== FTCD (Formimidoyltransferase-cyclodeaminase) in Homo sapiens ==

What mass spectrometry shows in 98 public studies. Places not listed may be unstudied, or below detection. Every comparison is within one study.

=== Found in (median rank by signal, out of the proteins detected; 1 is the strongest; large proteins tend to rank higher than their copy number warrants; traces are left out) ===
hepatocytes | rank 37 of 3500 (7 studies, 6 to 110)
liver | rank 67 of 4700 (21 studies, middle half 54 to 100)
primary hepatocytes | rank 78 of 4900 (3 studies, 29 to 85)
hepatocyte spheroids | rank 120 of 3200 (3 studies, 24 to 140)
liver spheroids | rank 130 of 3700 (2 studies)
kidney tubulointerstitium | rank 190 of 6800 (1 study)
kidney tubules | rank 250 of 5000 (1 study)
tubulointerstitium | rank 140 of 1300 (1 study)
liver perfusate | rank 54 of 170 (1 study)
liver microtissues | rank 160 of 1300 (1 study)
kidney | rank 240 of 2700 (10 studies, middle half 180 to 570)
kidney cortex | rank 330 of 4600 (2 studies, 210 to 440)
bile | rank 240 of 2000 (2 studies, 170 to 310)
glomerulus | rank 530 of 2900 (2 studies, 460 to 610)
VL-17A cells | rank 820 of 6100 (1 study)
blood | rank 350 of 950 (1 study)
induced hepatocytes | rank 970 of 5900 (1 study)
liver metastasis | rank 1300 of 7000 (1 study)
glomeruli | rank 680 of 1900 (3 studies, 220 to 850)
metastatic pancreatic ductal adenocarcinoma tumor | rank 1500 of 7000 (1 study)
hepatic progenitor cells | rank 1000 of 3400 (1 study)
HepG2 cells | rank 1500 of 6400 (18 studies, middle half 1100 to 1900)
urine | rank 940 of 2200 (3 studies, 930 to 1200)
HepAD38 cells | rank 1500 of 4400 (1 study)
thrombus | rank 1100 of 2300 (1 study)
bile duct | rank 1600 of 4600 (1 study)
C3A cells | rank 1400 of 3400 (1 study)
pancreatic islets | rank 2100 of 6900 (1 study)
adrenal gland | rank 2300 of 6300 (1 study)
pancreatic neuroendocrine neoplasm | rank 3000 of 7000 (1 study)
hepatocyte-like cells | rank 2100 of 3300 (1 study)
HT-1080 cells | rank 3900 of 8200 (1 study)
Huh7 cells (Homo sapiens with Severe acute respiratory syndrome coronavirus 2) | rank 2800 of 4200 (1 study)
exocrine pancreas | rank 4100 of 6700 (1 study)

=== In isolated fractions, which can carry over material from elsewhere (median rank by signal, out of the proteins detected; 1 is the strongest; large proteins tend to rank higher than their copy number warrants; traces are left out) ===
liver, microsomes | rank 68 of 3800 (1 study)
liver, S9 fraction | rank 41 of 850 (1 study)
liver, low-speed pellet | rank 94 of 3600 (1 study)
liver, RIPA-soluble fraction | rank 76 of 2200 (1 study)
kidney tubulointerstitium, extracellular matrix-enriched fraction | rank 91 of 1500 (1 study)
liver, mitochondria | rank 68 of 480 (1 study)
glomerulus, cellular fraction | rank 230 of 2300 (1 study)
glomerulus, extracellular matrix-enriched fraction | rank 180 of 1100 (1 study)
liver, RIPA-insoluble fraction | rank 220 of 1600 (1 study)
kidney tubulointerstitium, cellular fraction | rank 280 of 2000 (1 study)
primary hepatocytes, culture medium | rank 190 of 870 (1 study)
urine, extracellular vesicles | rank 400 of 2200 (2 studies, 300 to 500)

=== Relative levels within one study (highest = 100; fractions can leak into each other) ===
hepatocytes 100, Kupffer cells 1
HepG2 cells 100, HuH-6 cells 49, Hep3B cells 19, Huh7 cells 18, down to SNU-387 cells 1
HepG2 cells 100, Jurkat cells 2, RKO cells 1, MCF7 cells 1, down to LNCaP cells 1
HepG2 cells 100, Huh-6 cells 49, Hep3B cells 19, Huh7 cells 18, down to PH5CH-LTm cells 1

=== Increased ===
induced hepatocytes differentiated from human iPSCs in culture vs human induced pluripotent stem cells | induced hepatocytes vs iPSCs, both control | quantified only in iHep control (n=5)
human Ff-I01 iPSCs differentiated into hepatocyte-like cells in 2D culture | day 11 of differentiation vs day 0 iPSCs | 3.5× (n=3)
human Ff-I01 iPSCs differentiated into hepatocyte-like cells in 2D culture | day 13 of differentiation vs day 0 iPSCs | 19× (n=3)
human Ff-I01 iPSCs differentiated into hepatocyte-like cells in 2D culture | day 17 of differentiation vs day 0 iPSCs | 22× (n=2)
human Ff-I01 iPSCs differentiated into hepatocyte-like cells in 2D culture | day 21 of differentiation vs day 0 iPSCs | 40× (n=3)
fresh-frozen tumour tissue from patients with liver or bile duct cancers | hepatocellular carcinoma vs intrahepatic cholangiocarcinoma on normal liver | 6.2× (n=6)

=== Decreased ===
hepatic progenitor cells (day 9 of differentiation) derived from human embryonic stem cells | HNF4A DNA-binding domain deletion vs wild type, at day 9 | quantified only in Day 9 WT (n=4)
immature hepatocytes (day 16 of differentiation) derived from human embryonic stem cells | HNF4A DNA-binding domain deletion vs wild type, at day 16 | quantified only in Day 16 WT (n=4)
3D spheroids of primary human hepatocytes | serum-free substitute vs fetal bovine serum at seeding, 1 week culture | 1.6× (n=4)
human HepG2 cells | PRMT6 knockout vs none, both in JMJD5 knockout cells | 1.6× (n=3)
adjacent non-tumour kidney tissue from patients with chromophobe renal cell carcinoma | chromophobe renal cell carcinoma tumour vs adjacent healthy kidney tissue | quantified only in healthy kidney (n=10)
liver tissue from patients with hepatocellular carcinoma | hepatocellular carcinoma tumor vs adjacent non-tumor tissue | 9× (n=124)
liver tissue of hepatocellular carcinoma patients | hepatocellular carcinoma tumor vs matched adjacent non-tumor tissue | 10× (n=8)
formalin-fixed paraffin-embedded liver tissue from patients with hepatocellular carcinoma | lymphocyte-rich hepatocellular carcinoma vs adjacent normal tissue | 3.2× (n=13)
immune cell-depleted cell pellets (tumor, hepatocyte and stromal cells) from liver tissue of patients with hepatocellular carcinoma | hepatocellular carcinoma tumor vs adjacent non-tumorous liver | 11× (n=29)
RIPA-soluble protein fraction of human liver tissue | severe alcohol-related hepatitis vs healthy liver | 9.8× (n=11)
RIPA-soluble protein fraction of human liver tissue | alcohol-related cirrhosis vs healthy liver | 2.5× (n=11)
RIPA-soluble protein fraction of human liver tissue | severe alcohol-related hepatitis vs alcohol-related cirrhosis | 3.3× (n=12)
RIPA-insoluble protein fraction of human liver tissue | severe alcohol-related hepatitis vs healthy liver | 6.2× (n=11)
RIPA-insoluble protein fraction of human liver tissue | severe alcohol-related hepatitis vs alcohol-related cirrhosis | 2.2× (n=11)
liver biopsies from adults | hepatocellular carcinoma vs healthy liver | 33× (n=3)

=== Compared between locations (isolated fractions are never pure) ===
Homo sapiens | HepG2 cells vs PH5CH hepatocytes | 16× higher (n=3)
Homo sapiens | liver sinusoidal endothelial cells vs hepatocytes | quantified only in Hepatocytes (n=3)